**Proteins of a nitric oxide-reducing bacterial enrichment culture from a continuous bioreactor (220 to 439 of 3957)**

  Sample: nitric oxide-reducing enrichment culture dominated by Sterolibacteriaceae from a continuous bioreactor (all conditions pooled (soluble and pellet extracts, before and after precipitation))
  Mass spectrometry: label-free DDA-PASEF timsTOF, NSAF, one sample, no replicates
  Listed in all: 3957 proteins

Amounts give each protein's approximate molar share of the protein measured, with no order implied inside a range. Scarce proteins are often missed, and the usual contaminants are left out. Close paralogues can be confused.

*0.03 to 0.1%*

| Id | Description |
| --- | --- |
| OEL20_04175 | nitrite reductase [bin2] |
| OEL20_06985 | nitrate reductase catalytic subunit NapA [bin2] |
| OEL20_11610 | 30S ribosomal protein S17 [bin2] |
| OEL20_11650 | 50S ribosomal protein L4 [bin2] |
| OEL20_12975 | ketol-acid reductoisomerase [bin2] |
| OEL20_14790 | RNA polymerase-binding protein DksA [bin2] |
| OEL20_18445 | HU family DNA-binding protein [bin2] |
| OEL20_19500 | translation elongation factor Ts [bin2] |
| OEL49_01705 | nitrite reductase [bin7] |
| OEL49_02765 | ketol-acid reductoisomerase [bin7] |
| OEL49_05160 | transcriptional regulator [bin7] |
| OEL49_10050 | Sec-dependent nitrous-oxide reductase [bin7] |
| OEL49_13245 | chaperonin GroEL [bin7] |
| OEL49_13565 | 50S ribosomal protein L5 [bin7] |
| OEL53_17895 | nitrite reductase [bin8] |
| OEL83_02220 | dissimilatory-type sulfite reductase subunit beta [bin3] |
| OEL83_02225 | dissimilatory sulfite reductase D family protein [bin3] |
| OEL83_02395 | F0F1 ATP synthase subunit B [bin3] |
| OEL83_02415 | F0F1 ATP synthase subunit beta [bin3] |
| OEL83_02755 | P-II family nitrogen regulator [bin3] |
| OEL83_02990 | branched-chain amino acid ABC transporter substrate-binding protein [bin3] |
| OEL83_08230 | co-chaperone GroES [bin3] |
| OEL83_08235 | chaperonin GroEL [bin3] |
| OEL83_09480 | adenylate kinase [bin3] |
| OEL83_09510 | TusE/DsrC/DsvC family sulfur relay protein [bin3] |
| OEL83_12660 | manganese-dependent inorganic pyrophosphatase [bin3] |
| OEL83_17210 | integration host factor subunit alpha [bin3] |
| OEL83_17415 | acetate--CoA ligase [bin3] |
| OEL83_19525 | elongation factor Tu [bin3] |
| OEL83_19595 | elongation factor Tu [bin3] |
| OEL86_01790 | phosphopyruvate hydratase [bin6] |
| OEL86_04415 | 30S ribosomal protein S15 [bin6] |
| OEL86_14180 | nitrate reductase catalytic subunit NapA [bin6] |
| OEL86_15100 | nitrite reductase [bin6] |
| OEL86_17170 | 50S ribosomal protein L4 [bin6] |
| OEL86_17210 | 30S ribosomal protein S17 [bin6] |
| OEL88_00165 | co-chaperone GroES [bin5] |
| OEL88_00540 | 30S ribosomal protein S8 [bin5] |
| OEL88_00580 | 30S ribosomal protein S3 [bin5] |
| OEL88_00590 | 30S ribosomal protein S19 [bin5] |
| OEL88_00625 | elongation factor G [bin5] |
| OEL88_00630 | 30S ribosomal protein S7 [bin5] |
| OEL88_00635 | 30S ribosomal protein S12 [bin5] |
| OEL88_00670 | transcription termination/antitermination protein NusG [bin5] |
| OEL88_02670 | cold-shock protein [bin5] |
| OEL88_02790 | recombinase RecA [bin5] |
| OEL88_03815 | nitrate reductase catalytic subunit NapA [bin5] |
| OEL88_03840 | NapC/NirT family cytochrome c [bin5] |
| OEL88_06095 | thioredoxin TrxA [bin5] |
| OEL88_06360 | superoxide dismutase |
| OEL88_06560 | cold-shock protein [bin5] |
| OEL88_06675 | c-type cytochrome [bin5] |
| OEL88_06705 | 50S ribosomal protein L33 [bin5] |
| OEL88_07140 | nitrite reductase [bin5] |
| OEL88_07565 | 50S ribosomal protein L19 [bin5] |
| OEL88_07640 | ketol-acid reductoisomerase [bin5] |
| OEL88_09695 | acyl carrier protein [bin5] |
| OEL88_10580 | RNA polymerase-binding protein DksA [bin5] |
| OEL88_10880 | phosphopyruvate hydratase [bin5] |
| OEL88_12485 | HU family DNA-binding protein [bin5] |
| OEL88_15635 | 30S ribosomal protein S1 [bin5] |
| OHM77_00315 | HlyD family efflux transporter periplasmic adaptor subunit [bin1] |
| OHM77_00350 | DUF3613 domain-containing protein [bin1] |
| OHM77_00385 | Flp pilus assembly protein CpaB [bin1] |
| OHM77_00495 | YdcH family protein [bin1] |
| OHM77_00515 | universal stress protein [bin1] |
| OHM77_00585 | DnrO protein |
| OHM77_00820 | HlyD family efflux transporter periplasmic adaptor subunit [bin1] |
| OHM77_01170 | DUF2130 domain-containing protein [bin1] |
| OHM77_01275 | HU family DNA-binding protein [bin1] |
| OHM77_01455 | YbaB/EbfC family nucleoid-associated protein [bin1] |
| OHM77_01510 | LemA family protein [bin1] |
| OHM77_01555 | glutathione S-transferase N-terminal domain-containing protein [bin1] |
| OHM77_01570 | ferritin-like domain-containing protein [bin1] |
| OHM77_01685 | acetate--CoA ligase [bin1] |
| OHM77_01755 | AsmA family protein |
| OHM77_02105 | polysaccharide export protein EpsE [bin1] |
| OHM77_02110 | chain length determinant protein EpsF [bin1] |
| OHM77_02425 | type II toxin-antitoxin system HicA family toxin [bin1] |
| OHM77_02595 | 30S ribosomal protein S2 [bin1] |
| OHM77_02825 | universal stress protein [bin1] |
| OHM77_02900 | universal stress protein [bin1] |
| OHM77_03070 | response regulator [bin1] |
| OHM77_03140 | glycine cleavage system protein GcvH [bin1] |
| OHM77_03165 | pyruvate, phosphate dikinase [bin1] |
| OHM77_03300 | DegQ family serine endoprotease [bin1] |
| OHM77_03340 | 3-oxoacyl-ACP reductase FabG [bin1] |
| OHM77_03400 | Rne/Rng family ribonuclease [bin1] |
| OHM77_03630 | outer membrane lipoprotein-sorting protein [bin1] |
| OHM77_03725 | 4Fe-4S dicluster domain-containing protein [bin1] |
| OHM77_03730 | molybdopterin-dependent oxidoreductase [bin1] |
| OHM77_03880 | outer membrane protein assembly factor BamD [bin1] |
| OHM77_03920 | protease modulator HflC [bin1] |
| OHM77_03925 | FtsH protease activity modulator HflK [bin1] |
| OHM77_03945 | outer membrane protein assembly factor BamB [bin1] |
| OHM77_03950 | tetratricopeptide repeat protein [bin1] |
| OHM77_03970 | type IV pilus biogenesis/stability protein PilW [bin1] |
| OHM77_03995 | 2,3,4,5-tetrahydropyridine-2,6-dicarboxylate N-succinyltransferase [bin1] |
| OHM77_04035 | polyribonucleotide nucleotidyltransferase [bin1] |
| OHM77_04055 | translation initiation factor IF-2 [bin1] |
| OHM77_04125 | Fe-S protein assembly co-chaperone HscB [bin1] |
| OHM77_04130 | iron-sulfur cluster assembly protein IscA [bin1] |
| OHM77_04245 | malate dehydrogenase [bin1] |
| OHM77_04265 | 3-isopropylmalate dehydratase small subunit [bin1] |
| OHM77_04350 | phosphoglycerate dehydrogenase [bin1] |
| OHM77_04470 | sulfurtransferase complex subunit TusC [bin1] |
| OHM77_04505 | 4Fe-4S dicluster domain-containing protein [bin1] |
| OHM77_04730 | malonic semialdehyde reductase [bin1] |
| OHM77_04845 | pilus assembly protein [bin1] |
| OHM77_04890 | transcription termination factor Rho [bin1] |
| OHM77_04895 | 50S ribosomal protein L31 [bin1] |
| OHM77_05005 | 30S ribosomal protein S20 [bin1] |
| OHM77_05035 | Trm112 family protein [bin1] |
| OHM77_05200 | thioredoxin-disulfide reductase [bin1] |
| OHM77_05695 | chemotaxis protein [bin1] |
| OHM77_06015 | 4Fe-4S dicluster domain-containing protein [bin1] |
| OHM77_06115 | protein nirF [bin1] |
| OHM77_06125 | plastocyanin/azurin family copper-binding protein [bin1] |
| OHM77_06210 | cytochrome c [bin1] |
| OHM77_06380 | phosphoribosylamine--glycine ligase [bin1] |
| OHM77_06395 | bifunctional phosphoribosylaminoimidazolecarboxamide formyltransferase/IMP cyclohydrolase [bin1] |
| OHM77_06400 | Fis family transcriptional regulator [bin1] |
| OHM77_06505 | fructose-bisphosphate aldolase class II [bin1] |
| OHM77_06550 | clan AA aspartic protease [bin1] |
| OHM77_06600 | RcnB family protein [bin1] |
| OHM77_06605 | bifunctional methylenetetrahydrofolate dehydrogenase/methenyltetrahydrofolate cyclohydrolase FolD [bin1] |
| OHM77_06710 | Sec-independent protein translocase protein TatB [bin1] |
| OHM77_06740 | 1-(5-phosphoribosyl)-5-[(5- phosphoribosylamino)methylideneamino]imidazole-4- carboxamide isomerase [bin1] |
| OHM77_06760 | ATP phosphoribosyltransferase [bin1] |
| OHM77_06785 | ABC transporter substrate-binding protein [bin1] |
| OHM77_06945 | cation acetate symporter [bin1] |
| OHM77_07470 | iron-sulfur cluster carrier protein ApbC [bin1] |
| OHM77_07485 | peroxiredoxin [bin1] |
| OHM77_07575 | LPS assembly lipoprotein LptE [bin1] |
| OHM77_07720 | NapC/NirT family cytochrome c [bin1] |
| OHM77_07755 | c-type cytochrome [bin1] |
| OHM77_07765 | DNA-directed RNA polymerase subunit omega [bin1] |
| OHM77_07840 | phosphomethylpyrimidine synthase ThiC [bin1] |
| OHM77_07915 | methyl-accepting chemotaxis protein [bin1] |
| OHM77_07950 | aspartate carbamoyltransferase catalytic subunit [bin1] |
| OHM77_08195 | branched-chain amino acid ABC transporter substrate-binding protein [bin1] |
| OHM77_08270 | CHAT domain-containing protein [bin1] |
| OHM77_08310 | Uncharacterized protein |
| OHM77_08340 | type II toxin-antitoxin system Phd/YefM family antitoxin [bin1] |
| OHM77_08495 | thioredoxin [bin1] |
| OHM77_09015 | hydrogenase 2 operon protein HybA [bin1] |
| OHM77_09025 | copper chaperone PCu(A)C [bin1] |
| OHM77_09125 | type II 3-dehydroquinate dehydratase [bin1] |
| OHM77_09130 | acetyl-CoA carboxylase biotin carboxyl carrier protein [bin1] |
| OHM77_09155 | glycine zipper 2TM domain-containing protein [bin1] |
| OHM77_09180 | DNA starvation/stationary phase protection protein [bin1] |
| OHM77_09215 | DNA polymerase III subunit beta [bin1] |
| OHM77_09310 | F0F1 ATP synthase subunit beta [bin1] |
| OHM77_09340 | DUF971 domain-containing protein [bin1] |
| OHM77_09420 | OmpA family protein [bin1] |
| OHM77_09430 | DUF3060 domain-containing protein |
| OHM77_09450 | Uncharacterized protein |
| OHM77_09460 | Uncharacterized protein |
| OHM77_09640 | methyl-accepting chemotaxis protein [bin1] |
| OHM77_09650 | NAD(P)/FAD-dependent oxidoreductase [bin1] |
| OHM77_09670 | c-type cytochrome [bin1] |
| OHM77_09710 | rhodanese-like domain-containing protein [bin1] |
| OHM77_09770 | ribosome-associated translation inhibitor RaiA [bin1] |
| OHM77_09835 | riboflavin synthase [bin1] |
| OHM77_09910 | U32 family peptidase [bin1] |
| OHM77_09970 | thiol:disulfide interchange protein DsbA/DsbL [bin1] |
| OHM77_10370 | H-NS histone family protein [bin1] |
| OHM77_10750 | 2-oxoacid:acceptor oxidoreductase family protein [bin1] |
| OHM77_10785 | DsbC family protein [bin1] |
| OHM77_10800 | tol-pal system protein YbgF [bin1] |
| OHM77_10845 | S41 family peptidase [bin1] |
| OHM77_10865 | rhodanese-like domain-containing protein [bin1] |
| OHM77_11120 | 50S ribosomal protein L13 [bin1] |
| OHM77_11140 | polymer-forming cytoskeletal protein [bin1] |
| OHM77_11145 | iron-sulfur cluster insertion protein ErpA [bin1] |
| OHM77_11345 | methionine adenosyltransferase [bin1] |
| OHM77_11445 | PilN domain-containing protein [bin1] |
| OHM77_11560 | 50S ribosomal protein L11 [bin1] |
| OHM77_11570 | 50S ribosomal protein L10 [bin1] |
| OHM77_11580 | DNA-directed RNA polymerase subunit beta [bin1] |
| OHM77_11590 | 30S ribosomal protein S12 [bin1] |
| OHM77_11660 | 30S ribosomal protein S17 [bin1] |
| OHM77_11705 | 50S ribosomal protein L30 [bin1] |
| OHM77_11720 | translation initiation factor IF-1 [bin1] |
| OHM77_11730 | 30S ribosomal protein S13 [bin1] |
| OHM77_11735 | 30S ribosomal protein S11 [bin1] |
| OHM77_11750 | 50S ribosomal protein L17 [bin1] |
| OHM77_11780 | histone H1-like DNA-binding protein [bin1] |
| OHM77_11845 | universal stress protein [bin1] |
| OHM77_11855 | Uncharacterized protein |
| OHM77_11895 | DUF4202 domain-containing protein [bin1] |
| OHM77_12065 | preprotein translocase subunit SecA [bin1] |
| OHM77_12115 | lipopolysaccharide transport periplasmic protein LptA [bin1] |
| OHM77_12220 | 3-deoxy-7-phosphoheptulonate synthase AroG [bin1] |
| OHM77_12340 | ADP-forming succinate--CoA ligase subunit beta [bin1] |
| OHM77_12365 | FHA domain-containing protein [bin1] |
| OHM77_12480 | thiosulfate oxidation carrier protein SoxY [bin1] |
| OHM77_12515 | CoB--CoM heterodisulfide reductase iron-sulfur subunit B family protein [bin1] |
| OHM77_12525 | hydrogenase iron-sulfur subunit [bin1] |
| OHM77_12530 | FAD-dependent oxidoreductase [bin1] |
| OHM77_12770 | 4Fe-4S dicluster domain-containing protein [bin1] |
| OHM77_12805 | 2-oxoacid:ferredoxin oxidoreductase subunit beta [bin1] |
| OHM77_12855 | bifunctional aconitate hydratase 2/2-methylisocitrate dehydratase [bin1] |
| OHM77_12920 | GspH/FimT family pseudopilin [bin1] |
| OHM77_12925 | prepilin-type cleavage/methylation domain-containing protein [bin1] |
| OHM77_12930 | PilW family protein [bin1] |
| OHM77_12945 | TonB C-terminal domain-containing protein |
| OHM77_13005 | hemerythrin domain-containing protein [bin1] |
| OHM77_13110 | Uncharacterized protein |
| OHM77_13130 | cbb3-type cytochrome c oxidase subunit I [bin1] |
| OHM77_13175 | rhodanese-like domain-containing protein [bin1] |
| OHM77_13185 | cation transporter [bin1] |
| OHM77_13195 | P-II family nitrogen regulator [bin1] |
| OHM77_13235 | outer membrane protein assembly factor BamE [bin1] |
| OHM77_13240 | 4-hydroxy-tetrahydrodipicolinate reductase [bin1] |
| OHM77_13390 | NADH-quinone oxidoreductase subunit C [bin1] |
| OHM77_13395 | NADH-quinone oxidoreductase subunit D [bin1] |
| OHM77_13420 | NADH-quinone oxidoreductase subunit NuoI [bin1] |
| OHM77_13455 | translation initiation factor IF-3 [bin1] |
| OHM77_13505 | peptidoglycan DD-metalloendopeptidase family protein [bin1] |